Itgbn – Integrin beta-nu in Drosophila melanogaster

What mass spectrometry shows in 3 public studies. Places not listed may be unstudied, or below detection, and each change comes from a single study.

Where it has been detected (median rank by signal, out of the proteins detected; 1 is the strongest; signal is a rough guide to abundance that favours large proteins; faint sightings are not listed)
- midgut [no. 1400 of 2400 (1 study)]

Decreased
- P. entomophila infection (16 h) vs uninfected — dissected guts of adult female Drosophila melanogaster — 1.6x (n=5)
- Fl(2)d knockdown vs lacZ control knockdown — Drosophila S2R+ cells — quantified only in lacZ control (n=4)